## TRA2B – Transformer-2 beta in Gallus gallus

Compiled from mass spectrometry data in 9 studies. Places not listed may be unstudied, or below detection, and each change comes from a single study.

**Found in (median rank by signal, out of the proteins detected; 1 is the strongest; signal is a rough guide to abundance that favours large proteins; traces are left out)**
- chondrogenic micromass culture [no. 450 of 5900 (1 study)]
- brain [no. 1400 of 6300 (1 study)]
- DT40 cells [no. 1400 of 5100 (2 studies, 1200 to 1600)]
- liver [no. 1800 of 5300 (1 study)]
- midbrain [no. 2100 of 5800 (1 study)]
- bursa of Fabricius (Gallus gallus with Reticuloendotheliosis virus) [no. 2300 of 5600 (1 study)]

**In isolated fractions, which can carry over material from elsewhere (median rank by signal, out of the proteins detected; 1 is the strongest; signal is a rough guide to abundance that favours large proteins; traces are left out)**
- DT40 cells, chromatin [no. 170 of 4200 (1 study)]

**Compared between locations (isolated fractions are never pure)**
- Gallus gallus embryo cells | migrasomes (collagen) vs cell body | 2.4x lower (n=3)
- Gallus gallus embryo cells | migrasomes (trypsin) vs cell body | 2.1x lower (n=2)

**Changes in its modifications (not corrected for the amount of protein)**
- S22 phosphorylation (Q9DDU8): chicken embryos (blastoderm) | cold storage at 16 °C for 1 day vs fresh | 1.6x lower (n=3)
- S22 phosphorylation (Q9DDU8): chicken embryos (blastoderm) | diapause (cold storage at 16 °C for about a week) vs fresh | 1.6x lower (n=3)
- S22 phosphorylation (Q9DDU8): chicken embryos (blastoderm) | 4 h incubation at 37.8 °C vs diapause | 1.4x higher (n=3)
- S267 phosphorylation (Q9DDU8): chicken embryos (blastoderm) | 4 h incubation at 37.8 °C vs diapause | 1.7x higher (n=3)